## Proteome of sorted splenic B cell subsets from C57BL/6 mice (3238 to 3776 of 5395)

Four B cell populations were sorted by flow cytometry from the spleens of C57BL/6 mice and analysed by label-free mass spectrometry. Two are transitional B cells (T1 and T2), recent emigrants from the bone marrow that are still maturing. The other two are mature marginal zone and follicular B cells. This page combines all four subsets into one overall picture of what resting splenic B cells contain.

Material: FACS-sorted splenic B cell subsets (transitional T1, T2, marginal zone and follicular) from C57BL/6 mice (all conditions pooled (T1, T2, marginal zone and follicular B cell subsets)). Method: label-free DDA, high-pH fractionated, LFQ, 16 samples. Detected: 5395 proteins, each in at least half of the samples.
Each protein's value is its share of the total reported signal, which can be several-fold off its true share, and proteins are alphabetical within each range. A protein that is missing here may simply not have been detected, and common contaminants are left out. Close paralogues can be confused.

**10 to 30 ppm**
Abcb10 (ATP-binding cassette sub-family B member 10, mitochondrial); Abhd11 (sn-1-specific diacylglycerol lipase ABHD11); Abhd6 (Monoacylglycerol lipase ABHD6); Abraxas1 (BRCA1-A complex subunit Abraxas 1); Acot7 (Cytosolic acyl coenzyme A thioester hydrolase); Adam10 (Disintegrin and metalloproteinase domain-containing protein 10); Adi1 (Acireductone dioxygenase); Agap2 (Arf-GAP with GTPase, ANK repeat and PH domain-containing protein 2); Akap9 (A-kinase anchor protein 9); Akt2 (RAC-beta serine/threonine-protein kinase); Alb (Albumin); Aldoc (Fructose-bisphosphate aldolase C); Amdhd2 (N-acetylglucosamine-6-phosphate deacetylase); Anapc2 (Anaphase-promoting complex subunit 2); Anapc7 (Anaphase-promoting complex subunit 7); Ano6 (Anoctamin-6); Ap1s1 (AP-1 complex subunit sigma-1A); Ap1s3 (AP-1 complex subunit sigma-3); Apob (Apolipoprotein B-100); Arid4b (AT-rich interactive domain-containing protein 4B); Arl14ep (ARL14 effector protein); Armc1 (Armadillo repeat-containing protein 1); Arrb1 (Beta-arrestin-1).
Arrb2 (Beta-arrestin-2); Ascc3 (Activating signal cointegrator 1 complex subunit 3); Asf1a (Histone chaperone ASF1A); Atg2b (Autophagy-related protein 2 homolog B); Atg4b (Cysteine protease ATG4B); Atp2b1 (Plasma membrane calcium-transporting ATPase 1); Atp6ap1 (V-type proton ATPase subunit S1); Atp6v0a1 (V-type proton ATPase 116 kDa subunit a 1); Auh (Methylglutaconyl-CoA hydratase, mitochondrial); Bcl7b (B-cell CLL/lymphoma 7 protein family member B); Bcs1l (Mitochondrial chaperone BCS1); Bloc1s2 (Biogenesis of lysosome-related organelles complex 1 subunit 2); Bloc1s5 (Biogenesis of lysosome-related organelles complex 1 subunit 5); Bola2 (BolA-like protein 2); Borcs5 (BLOC-1-related complex subunit 5); Brd1 (Bromodomain-containing protein 1); Brd7 (Bromodomain-containing protein 7); Brd8 (Bromodomain-containing protein 8); Brox (BRO1 domain-containing protein BROX); Bud13 (BUD13 homolog); C1galt1 (Glycoprotein-N-acetylgalactosamine 3-beta-galactosyltransferase 1); C4b (Complement C4-B); Cab39l (Calcium-binding protein 39-like).
Carm1 (Histone-arginine methyltransferase CARM1); Cbll1 (E3 ubiquitin-protein ligase Hakai); Ccdc51 (Mitochondrial potassium channel); Ccdc86 (Coiled-coil domain-containing protein 86); Ccnl2 (Cyclin-L2); Cd1d1 (Antigen-presenting glycoprotein CD1d1); Cd2 (T-cell surface antigen CD2); Cd55 (Complement decay-accelerating factor, GPI-anchored); Cd84 (SLAM family member 5); Cdk12 (Cyclin-dependent kinase 12); Cdk7 (Cyclin-dependent kinase 7); Cdt1 (DNA replication factor Cdt1); Cdyl2 (Chromodomain Y-like protein 2); Cecr2 (Chromatin remodeling regulator CECR2); Cep120 (Centrosomal protein of 120 kDa); Cep192 (Centrosomal protein 192); Cep57 (Centrosomal protein of 57 kDa); Cept1 (Choline/ethanolaminephosphotransferase 1); Cetn3 (Centrin-3); Chd3 (Chromodomain helicase DNA binding protein 3); Chkb (Choline/ethanolamine kinase); Chm (Rab proteins geranylgeranyltransferase component A 1); Chmp3 (Charged multivesicular body protein 3).
Chrac1 (Chromatin accessibility complex protein 1); Chst3 (Carbohydrate sulfotransferase 3); Ciao1 (Probable cytosolic iron-sulfur protein assembly protein CIAO1); Ciao3 (Cytosolic iron-sulfur assembly component 3); Cic (Protein capicua homolog); Ciz1 (CDKN1A interacting zinc finger protein 1); Clec16a (Protein CLEC16A); Clns1a (Methylosome subunit pICln); Clp1 (Polyribonucleotide 5'-hydroxyl-kinase Clp1); Clptm1 (Putative lipid scramblase CLPTM1); Clptm1l (Lipid scramblase CLPTM1L); Clybl (Citramalyl-CoA lyase, mitochondrial); Cnot7 (CCR4-NOT transcription complex subunit 7); Cntrob (Centrobin); Cog2 (Conserved oligomeric Golgi complex subunit 2); Cog5 (Conserved oligomeric Golgi complex subunit 5); Colgalt1 (Procollagen galactosyltransferase 1); Commd10 (COMM domain-containing protein 10); Commd2 (COMM domain-containing protein 2); Commd5 (COMM domain-containing protein 5); Cops7b (COP9 signalosome complex subunit 7b); Coq5 (2-methoxy-6-polyprenyl-1,4-benzoquinol methylase, mitochondrial); Coq8a (Atypical kinase COQ8A, mitochondrial).
Coq9 (Ubiquinone biosynthesis protein COQ9, mitochondrial); Coro2a (Coronin-2A); Cox5b (Cytochrome c oxidase subunit 5B, mitochondrial); Cox7b (Cytochrome c oxidase subunit 7B, mitochondrial); Cplx2 (Complexin-2); Creld2 (Protein disulfide isomerase Creld2); Crot (Peroxisomal carnitine O-octanoyltransferase); Csnk1d (Casein kinase I isoform delta); Csnk1g3 (Casein kinase I isoform gamma-3); Ctu2 (Cytoplasmic tRNA 2-thiolation protein 2); Cul4a (Cullin-4A); Custos (Protein CUSTOS); Cwf19l2 (CWF19-like protein 2); Cyfip1 (Cytoplasmic FMR1-interacting protein 1); Dad1 (Dolichyl-diphosphooligosaccharide--protein glycosyltransferase subunit DAD1); Dcaf11 (DDB1- and CUL4-associated factor 11); Dcxr (L-xylulose reductase); Ddx20 (Probable ATP-dependent RNA helicase DDX20); Ddx54 (ATP-dependent RNA helicase DDX54); Ddx59 (Probable ATP-dependent RNA helicase DDX59); Dennd10 (DENN domain-containing protein 10); Derl1 (Derlin-1); Des (Desmin).
Dhrs7b (Dehydrogenase/reductase SDR family member 7B); Dhx34 (Probable ATP-dependent RNA helicase DHX34); Dhx57 (Putative ATP-dependent RNA helicase DHX57); Dis3l (DIS3-like exonuclease 1); Dnajb6 (DnaJ homolog subfamily B member 6); Dnmt3a (DNA (cytosine-5)-methyltransferase 3A); Dnttip1 (Deoxynucleotidyltransferase terminal-interacting protein 1); Dph5 (Diphthine methyl ester synthase); Dr1 (Protein Dr1); Dtd1 (D-aminoacyl-tRNA deacylase 1); Dus2 (tRNA-dihydrouridine(20) synthase [NAD(P)+]-like); Ehd3 (EH domain-containing protein 3); Eif2b2 (Translation initiation factor eIF2B subunit beta); Eif4enif1 (Eukaryotic translation initiation factor 4E transporter); Endod1 (Endonuclease domain-containing 1 protein); Endog (Endonuclease G, mitochondrial); Ergic1 (Endoplasmic reticulum-Golgi intermediate compartment protein 1); Ergic3 (Endoplasmic reticulum-Golgi intermediate compartment protein 3); Ero1b (ERO1-like protein beta); Exoc6 (Exocyst complex component 6); Ezh2 (Histone-lysine N-methyltransferase EZH2); Fahd2a (Oxaloacetate tautomerase Fahd2a, mitochondrial); Fbxo7 (F-box only protein 7).
Fcho1 (F-BAR domain only protein 1); Fcrl1 (Fc receptor-like protein 1); Ferry3 (FERRY endosomal RAB5 effector complex subunit 3); Fhl3 (Four and a half LIM domains protein 3); Flot1 (Flotillin-1); Fn1 (Fibronectin); Fn3krp (Ketosamine-3-kinase); Fnta (Protein farnesyltransferase/geranylgeranyltransferase type-1 subunit alpha); Fry (Protein furry homolog); Fundc2 (FUN14 domain-containing protein 2); Fyttd1 (UAP56-interacting factor); Gba2 (Non-lysosomal glucosylceramidase); Gbp7 (Guanylate-binding protein 7); Gclm (Glutamate--cysteine ligase regulatory subunit); Gemin4 (Gem (Nuclear organelle) associated protein 4); Get4 (Golgi to ER traffic protein 4 homolog); Gfer (FAD-linked sulfhydryl oxidase ALR); Gga1 (ADP-ribosylation factor-binding protein GGA1); Ggps1 (Geranylgeranyl pyrophosphate synthase); Ghitm (Growth hormone-inducible transmembrane protein); Gigyf2 (GRB10-interacting GYF protein 2); Glmn (Glomulin); Gmpr2 (GMP reductase 2).
Gnl1 (Guanine nucleotide-binding protein-like 1); Golph3 (Golgi phosphoprotein 3); Gopc (Golgi-associated PDZ and coiled-coil motif-containing protein); Gosr1 (Golgi SNAP receptor complex member 1); Gpalpp1 (GPALPP motifs-containing protein 1); Gpat3 (Glycerol-3-phosphate acyltransferase 3); Gpatch11 (G patch domain-containing protein 11); Gpatch8 (G patch domain-containing protein 8); Gramd4 (GRAM domain-containing protein 4); Gss (Glutathione synthetase); Gstk1 (Glutathione S-transferase kappa 1); Gsto1 (Glutathione S-transferase omega-1); Gstz1 (Maleylacetoacetate isomerase); Gtf2a2 (Transcription initiation factor IIA subunit 2); Gtf2e2 (General transcription factor IIE subunit 2); Guk1 (Guanylate kinase); Gusb (Beta-glucuronidase); Gys1 (Glycogen [starch] synthase, muscle); H3-3a/H3-5 (Histone H3.3); Hagh (Hydroxyacylglutathione hydrolase, mitochondrial); Hccs (Holocytochrome c-type synthase); Hdac7 (Histone deacetylase 7); Hdhd5 (Haloacid dehalogenase-like hydrolase domain-containing 5).
Hells (Lymphocyte-specific helicase); Hint2 (Adenosine 5'-monophosphoramidase HINT2); Hira (Protein HIRA); Hltf (Helicase-like transcription factor); Hook3 (Protein Hook homolog 3); Hscb (Iron-sulfur cluster co-chaperone protein HscB); Hsf1 (Heat shock factor protein 1); Hspa1b/Hspa1a (Heat shock 70 kDa protein 1B); Hspa4l (Heat shock 70 kDa protein 4L); Hus1 (Checkpoint protein HUS1); Hypk (Huntingtin-interacting protein K); Ighg/Ighg2a (Ig gamma-2A chain C region secreted form); Igkv12-41 (Immunoglobulin kappa chain variable 12-41); Igkv6-17 (Immunoglobulin kappa chain variable 6-17); Igkv9-120 (Immunoglobulin kappa chain variable 9-120); Ino80 (Chromatin-remodeling ATPase INO80); Ints12 (Integrator complex subunit 12); Ints2 (Integrator complex subunit 2); Ipo11 (Importin-11); Irf2bp1 (Interferon regulatory factor 2-binding protein 1); Irgq (Immunity-related GTPase family Q protein); Iscu (Iron-sulfur cluster assembly enzyme ISCU); Isg20 (Interferon-stimulated gene 20 kDa protein).
Itgb7 (Integrin beta-7); Jade2 (E3 ubiquitin-protein ligase Jade-2); Jakmip1 (Janus kinase and microtubule-interacting protein 1); Jmjd1c (Probable JmjC domain-containing histone demethylation protein 2C); Kansl3 (KAT8 regulatory NSL complex subunit 3); Kif21b (Kinesin-like protein KIF21B); Klc4 (Kinesin light chain 4); Klf13 (Krueppel-like factor 13); Kmt2b (Histone-lysine N-methyltransferase 2B); Lactb2 (Endoribonuclease LACTB2); Lage3 (EKC/KEOPS complex subunit Lage3); Larp4 (La-related protein 4); Larp4b (La-related protein 4B); Letmd1 (LETM1 domain-containing protein 1); Limk2 (LIM domain kinase 2); Llph (Protein LLP homolog); Lmf2 (Lipase maturation factor 2); Lrrc8c (Volume-regulated anion channel subunit LRRC8C); Lsg1 (Large subunit GTPase 1 homolog); Lsm12 (Protein LSM12); Ltn1 (E3 ubiquitin-protein ligase listerin); Lxn (Latexin); Ly75 (Lymphocyte antigen 75).
Ly86 (Lymphocyte antigen 86); Lyrm4 (LYR motif-containing protein 4); Lztfl1 (Leucine zipper transcription factor-like protein 1); Macrod1 (ADP-ribose glycohydrolase MACROD1); Madd (MAP kinase-activating death domain protein); Man1a2 (Mannosyl-oligosaccharide 1,2-alpha-mannosidase IB); Man2b1 (Lysosomal alpha-mannosidase); Mapk9 (Mitogen-activated protein kinase 9); Marchf5 (E3 ubiquitin-protein ligase MARCHF5); Mast4 (Microtubule-associated serine/threonine-protein kinase 4); Max (Protein max); Maz (Myc-associated zinc finger protein); Mcl1 (Induced myeloid leukemia cell differentiation protein Mcl-1 homolog); Mcrip1 (Mapk-regulated corepressor-interacting protein 1); Mcu (Calcium uniporter protein, mitochondrial); Med12 (Mediator of RNA polymerase II transcription subunit 12); Med16 (Mediator of RNA polymerase II transcription subunit 16); Med17 (Mediator of RNA polymerase II transcription subunit 17); Med24 (Mediator of RNA polymerase II transcription subunit 24); Med27 (Mediator of RNA polymerase II transcription subunit 27); Mettl1 (tRNA (guanine-N(7)-)-methyltransferase); Mfn2 (Mitofusin-2); Micos13 (MICOS complex subunit MIC13).
Mmtag2 (Multiple myeloma tumor-associated protein 2 homolog); Mnat1 (CDK-activating kinase assembly factor MAT1); Morc2a (ATPase MORC2A); Mpg (DNA-3-methyladenine glycosylase); Mphosph8 (M-phase phosphoprotein 8); Mpi (Mannose-6-phosphate isomerase); Mrpl10 (Large ribosomal subunit protein uL10m); Mrpl14 (Large ribosomal subunit protein uL14m); Mrpl17 (Large ribosomal subunit protein bL17m); Mrpl22 (Large ribosomal subunit protein uL22m); Mrpl23 (Large ribosomal subunit protein uL23m); Mrpl24 (Large ribosomal subunit protein uL24m); Mrpl27 (Large ribosomal subunit protein bL27m); Mrpl38 (Large ribosomal subunit protein mL38); Mrpl40 (Large ribosomal subunit protein mL40); Mrpl43 (Large ribosomal subunit protein mL43); Mrpl44 (Large ribosomal subunit protein mL44); Mrpl47 (Large ribosomal subunit protein uL29m); Mrpl49 (Large ribosomal subunit protein mL49); Mrpl53 (Large ribosomal subunit protein mL53); Mrpl9 (Large ribosomal subunit protein bL9m); Mrps11 (Small ribosomal subunit protein uS11m); Mrps15 (Small ribosomal subunit protein uS15m).
Mrps17 (Small ribosomal subunit protein uS17m); Mrps2 (Small ribosomal subunit protein uS2m); Mrps31 (Small ribosomal subunit protein mS31); Mrps5 (Small ribosomal subunit protein uS5m); Mrps6 (Small ribosomal subunit protein bS6m); Mrps7 (Small ribosomal subunit protein uS7m); Msh3 (DNA mismatch repair protein Msh3); Mtfr1l (Mitochondrial fission regulator 1-like); Mtmr1 (Phosphatidylinositol-3-phosphate phosphatase MTMR1); Mtmr12 (Myotubularin-related protein 12); Mtr (Methionine synthase); Myadm (Myeloid-associated differentiation marker); Myd88 (Myeloid differentiation primary response protein MyD88); Nacc1 (Nucleus accumbens-associated protein 1); Ndufaf2 (NADH dehydrogenase [ubiquinone] 1 alpha subcomplex assembly factor 2); Ndufaf3 (NADH dehydrogenase [ubiquinone] 1 alpha subcomplex assembly factor 3); Nelfe (Negative elongation factor E); Nfatc3 (Nuclear factor of activated T-cells, cytoplasmic 3); Nfkbib (NF-kappa-B inhibitor beta); Nfya (Nuclear transcription factor Y subunit alpha); Ngdn (Neuroguidin); Ngly1 (Peptide-N(4)-(N-acetyl-beta-glucosaminyl)asparagine amidase); Nktr (NK-tumor recognition protein).
Nle1 (Notchless protein homolog 1); Noc3l (Nucleolar complex protein 3 homolog); Nol9 (Polynucleotide 5'-hydroxyl-kinase NOL9); Nqo2 (Ribosyldihydronicotinamide dehydrogenase [quinone]); Nsd3 (Histone-lysine N-methyltransferase NSD3); Nsmce1 (Non-structural maintenance of chromosomes element 1 homolog); Nsmce2 (E3 SUMO-protein ligase NSE2); Nsrp1 (Nuclear speckle splicing regulatory protein 1); Nsun5 (28S rRNA (cytosine-C(5))-methyltransferase); Ntan1 (Protein N-terminal asparagine amidohydrolase); Ntpcr (Cancer-related nucleoside-triphosphatase homolog); Nubp1 (Cytosolic Fe-S cluster assembly factor NUBP1); Nudcd3 (NudC domain-containing protein 3); Nudt2 (Bis(5'-nucleosyl)-tetraphosphatase [asymmetrical]); Nutf2 (Nuclear transport factor 2); Oas1a (2'-5'-oligoadenylate synthase 1A); Oasl1 (2'-5'-oligoadenylate synthase-like protein 1); Opa3 (Optic atrophy 3 protein homolog); Os9 (Protein OS-9); Osbpl5 (Oxysterol-binding protein-related protein 5); Osbpl7 (Oxysterol-binding protein); Oxr1 (Oxidation resistance protein 1); P01843 (Ig lambda-1 chain C region).
P10404 (MLV-related proviral Env polyprotein); P18528 (Ig heavy chain V region 6.96); Paip1 (Polyadenylate-binding protein-interacting protein 1); Pakap (PALM2-AKAP2 fusion protein); Pan3 (PAN2-PAN3 deadenylation complex subunit Pan3); Pcm1 (Pericentriolar material 1 protein); Pcyt1a (Choline-phosphate cytidylyltransferase A); Pdp1 ([Pyruvate dehydrogenase [acetyl-transferring]]-phosphatase 1, mitochondrial); Pdpk1 (3-phosphoinositide-dependent protein kinase 1); Pdpr (Pyruvate dehydrogenase phosphatase regulatory subunit, mitochondrial); Pdxdc1 (Pyridoxal-dependent decarboxylase domain-containing protein 1); Pggt1b (Geranylgeranyl transferase type-1 subunit beta); Phc2 (Polyhomeotic-like protein 2); Phf1 (PHD finger protein 1); Phf23 (PHD finger protein 23); Phykpl (5-phosphohydroxy-L-lysine phospho-lyase); Pi4k2a (Phosphatidylinositol 4-kinase type 2-alpha); Pias1 (E3 SUMO-protein ligase PIAS1); Pih1d1 (PIH1 domain-containing protein 1); Pik3c2b (Phosphatidylinositol-4-phosphate 3-kinase catalytic subunit type 2 beta); Pik3cg (Phosphatidylinositol 4,5-bisphosphate 3-kinase catalytic subunit gamma isoform); Pip4p1 (Type 1 phosphatidylinositol 4,5-bisphosphate 4-phosphatase); Plbd1 (Phospholipase B-like 1).
Plcb2 (1-phosphatidylinositol 4,5-bisphosphate phosphodiesterase beta-2); Pnpo (Pyridoxine-5'-phosphate oxidase); Pofut1 (GDP-fucose protein O-fucosyltransferase 1); Pola2 (DNA polymerase alpha subunit B); Pold4 (DNA polymerase delta subunit 4); Poldip2 (Polymerase delta-interacting protein 2); Polr1f (DNA-directed RNA polymerase I subunit RPA43); Polr2k (DNA-directed RNA polymerases I, II, and III subunit RPABC4); Polr3a (DNA-directed RNA polymerase); Polr3b (DNA-directed RNA polymerase III subunit RPC2); Polr3c (DNA-directed RNA polymerase III subunit RPC3); Pom121 (Nuclear envelope pore membrane protein POM 121); Pou2af1 (POU domain class 2-associating factor 1); Ppp1r12c (Protein phosphatase 1 regulatory subunit 12C); Ppp1r14b (Protein phosphatase 1 regulatory subunit 14B); Ppp2r1b (Serine/threonine-protein phosphatase 2A 65 kDa regulatory subunit A beta isoform); Prdm2 (PR domain zinc finger protein 2); Prkab1 (5'-AMP-activated protein kinase subunit beta-1); Prkaca (cAMP-dependent protein kinase catalytic subunit alpha); Prkag2 (5'-AMP-activated protein kinase subunit gamma-2); Prmt3 (Protein arginine N-methyltransferase 3); Prpf18 (Pre-mRNA-splicing factor 18); Prpf39 (Pre-mRNA-processing factor 39).
Psmg2 (Proteasome assembly chaperone 2); Psmg3 (Proteasome assembly chaperone 3); Pstpip1 (Proline-serine-threonine phosphatase-interacting protein 1); Ptpn18 (Tyrosine-protein phosphatase non-receptor type 18); Pum1 (Pumilio homolog 1); Pwp1 (Periodic tryptophan protein 1 homolog); Pwwp3a (PWWP domain-containing DNA repair factor 3A); Q80X32 (UPF0461 protein C5orf24 homolog); Q8C5K5 (Uncharacterized protein CXorf38 homolog); Q9CRC3 (UPF0235 protein C15orf40 homolog); Qrsl1 (Glutamyl-tRNA(Gln) amidotransferase subunit A, mitochondrial); Qtrt1 (Queuine tRNA-ribosyltransferase catalytic subunit 1); Rab22a (Ras-related protein Rab-22A); Rab30 (Ras-related protein Rab-30); Rab8b (Ras-related protein Rab-8B); Rabgef1 (Rab5 GDP/GTP exchange factor); Rabggta (Geranylgeranyl transferase type-2 subunit alpha); Rad1 (Cell cycle checkpoint protein RAD1); Rai1 (Retinoic acid-induced protein 1); Rala (Ras-related protein Ral-A); Ralb (Ras-related protein Ral-B); Ramac (RNA guanine-N7 methyltransferase activating subunit); Ranbp9 (Ran-binding protein 9).
Rapgef1 (CRK SH3-binding GNRP); Rapgef6 (Rap guanine nucleotide exchange factor (GEF) 6); Rasa1 (Ras GTPase-activating protein 1); Rb1 (Retinoblastoma-associated protein); Rbck1 (RanBP-type and C3HC4-type zinc finger-containing protein 1); Rbm12b2 (RNA-binding protein 12B-B); Rbm34 (RNA-binding protein 34); Recql5 (ATP-dependent DNA helicase Q5); Reps1 (RalBP1-associated Eps domain-containing protein 1); Retreg3 (Reticulophagy regulator 3); Rfk (Riboflavin kinase); Rgs10 (Regulator of G-protein signaling 10); Rgs19 (Regulator of G-protein signaling 19); Rheb (GTP-binding protein Rheb); Rif1 (Telomere-associated protein RIF1); Riok1 (Serine/threonine-protein kinase RIO1); Rmdn1 (Regulator of microtubule dynamics protein 1); rp9 (Retinitis pigmentosa 9 protein homolog); Rpap1 (RNA polymerase II-associated protein 1); Rpf1 (Ribosome production factor 1); Rpp38 (Ribonuclease P protein subunit p38); Rpp40 (Ribonuclease P protein subunit p40); Rprd1a (Regulation of nuclear pre-mRNA domain-containing protein 1A).
Rps19bp1 (Active regulator of SIRT1); Rps6kb2 (Ribosomal protein S6 kinase beta-2); Rpusd2 (Pseudouridylate synthase RPUSD2); Rrp15 (RRP15-like protein); Rsbn1 (Lysine-specific demethylase 9); Rtf2 (Replication termination factor 2); Rubcnl (Protein associated with UVRAG as autophagy enhancer); Rwdd1 (RWD domain-containing protein 1); Saal1 (Protein SAAL1); Sacs (Sacsin); Scaf1 (Splicing factor, arginine/serine-rich 19); Scamp2 (Secretory carrier-associated membrane protein 2); Scd1 (Acyl-CoA desaturase 1); Scfd2 (Sec1 family domain-containing protein 2); Sdr39u1 (Epimerase family protein SDR39U1); Selenbp1/Selenbp2 (Methanethiol oxidase); Selenoo (Protein adenylyltransferase SelO, mitochondrial); Selenos (Selenoprotein S); Senp1 (Sentrin-specific protease 1); Senp3 (Sentrin-specific protease 3); Setdb1 (Histone-lysine N-methyltransferase SETDB1); Sgpp1 (Sphingosine-1-phosphate phosphatase 1); Sirt1 (NAD-dependent protein deacetylase sirtuin-1).
Slain2 (SLAIN motif-containing protein 2); Slamf6 (SLAM family member 6); Slc16a1 (Monocarboxylate transporter 1); Slc25a10 (Mitochondrial dicarboxylate carrier); Slc25a53 (Solute carrier family 25, member 53); Slc27a4 (Long-chain fatty acid transport protein 4); Slc9a7 (Sodium/hydrogen exchanger 7); Slirp (SRA stem-loop-interacting RNA-binding protein, mitochondrial); Slmap (Sarcolemmal membrane-associated protein); Slx9 (Ribosome biogenesis protein SLX9 homolog); Smg6 (Telomerase-binding protein EST1A); Smg8 (Nonsense-mediated mRNA decay factor SMG8); Smpd2 (Sphingomyelin phosphodiesterase 2); Smyd5 (Protein-lysine N-trimethyltransferase SMYD5); Snf8 (Vacuolar-sorting protein SNF8); Snip1 (Smad nuclear-interacting protein 1); Spen (Msx2-interacting protein); Spg11 (Spatacsin); Spi1 (Transcription factor PU.1); Sptlc1 (Serine palmitoyltransferase 1); Sqstm1 (Sequestosome-1); Sra1 (Steroid receptor RNA activator 1); Ssh2 (Protein phosphatase Slingshot homolog 2).
Stam2 (Signal transducing adapter molecule 2); Stn1 (CST complex subunit STN1); Stx12 (Syntaxin-12); Stx4 (Syntaxin-4); Stx5 (Syntaxin-5); Stx6 (Syntaxin-6); Stx8 (Syntaxin-8); Suox (Sulfite oxidase, mitochondrial); Suv39h1 (Histone-lysine N-methyltransferase SUV39H1); Synj2bp (Synaptojanin-2-binding protein); Tacc1 (Transforming acidic coiled-coil-containing protein 1); Taco1 (Translational activator of cytochrome c oxidase 1); Taf1 (Transcription initiation factor TFIID subunit 1); Taf2 (Transcription initiation factor TFIID subunit 2); Taf7 (Transcription initiation factor TFIID subunit 7); Tax1bp1 (Tax1-binding protein 1 homolog); Tbc1d13 (TBC1 domain family member 13); Tbc1d17 (TBC1 domain family member 17); Tbl2 (Transducin beta-like protein 2); Tbp/Tbpl2 (TATA-box-binding protein); Tdp1 (Tyrosyl-DNA phosphodiesterase 1); Tex30 (Testis-expressed protein 30); Tia1 (Cytotoxic granule associated RNA binding protein TIA1).
Tma16 (Translation machinery-associated protein 16); Tmco1 (Calcium load-activated calcium channel); Tmem201 (Transmembrane protein 201); Tmppe (Transmembrane protein with metallophosphoesterase domain); Tmx2 (Thioredoxin-related transmembrane protein 2); Tnks1bp1 (182 kDa tankyrase-1-binding protein); Tnpo2 (Transportin-2); Tom1 (Target of Myb1 membrane trafficking protein); Top2a (DNA topoisomerase 2-alpha); Tox4 (TOX high mobility group box family member 4); Tpk1 (Thiamine pyrophosphokinase 1); Tpp1 (Tripeptidyl-peptidase 1); Trappc1 (Trafficking protein particle complex subunit 1); Trappc13 (Trafficking protein particle complex subunit 13); Trim21 (E3 ubiquitin-protein ligase TRIM21); Trim24 (Transcription intermediary factor 1-alpha); Trim56 (E3 ubiquitin-protein ligase TRIM56); Tssc4 (U5 small nuclear ribonucleoprotein TSSC4); Ttc33 (Tetratricopeptide repeat protein 33); Tubb6 (Tubulin beta-6 chain); Txlna (Alpha-taxilin); Txnl4a (Thioredoxin-like protein 4A); Ubac2 (Ubiquitin-associated domain-containing protein 2).
Ubap1 (Ubiquitin-associated protein 1); Ube2e1 (Ubiquitin-conjugating enzyme E2 E1); Ube2g1 (Ubiquitin-conjugating enzyme E2 G1); Ube2j1 (Ubiquitin-conjugating enzyme E2 J1); Ube2q1 (Ubiquitin-conjugating enzyme E2 Q1); Ube2r2 (Ubiquitin-conjugating enzyme E2 R2); Ubl4a (Ubiquitin-like protein 4A); Ubp1 (Upstream-binding protein 1); Uhrf2 (E3 ubiquitin-protein ligase UHRF2); Unc119 (Protein unc-119 homolog A); Usf2 (Upstream stimulatory factor 2); Usp10 (Ubiquitin carboxyl-terminal hydrolase 10); Utp25 (U3 small nucleolar RNA-associated protein 25 homolog); Vars2 (Valine--tRNA ligase, mitochondrial); Vat1 (Synaptic vesicle membrane protein VAT-1 homolog); Vps28 (Vacuolar protein sorting-associated protein 28 homolog); Vps4a (Vacuolar protein sorting-associated protein 4A); Vps51 (Vacuolar protein sorting-associated protein 51 homolog); Vrk2 (Serine/threonine-protein kinase VRK2); Wars2 (Tryptophan--tRNA ligase, mitochondrial); Wdr11 (WD repeat-containing protein 11); Wdr4 (tRNA (guanine-N(7)-)-methyltransferase non-catalytic subunit WDR4); Wdr89 (WD repeat-containing protein 89).
Whr1 (Winged helix repair factor 1); Wipi2 (WD repeat domain phosphoinositide-interacting protein 2); Xpnpep3 (Xaa-Pro aminopeptidase 3); Xpo6 (Exportin-6); Yars2 (Tyrosine--tRNA ligase, mitochondrial); Ythdc2 (3'-5' RNA helicase YTHDC2); Zbtb2 (Zinc finger and BTB domain containing 2); Zgpat (Zinc finger CCCH-type with G patch domain-containing protein); Zmiz1 (Zinc finger MIZ domain-containing protein 1); Znfx1 (NFX1-type zinc finger-containing protein 1).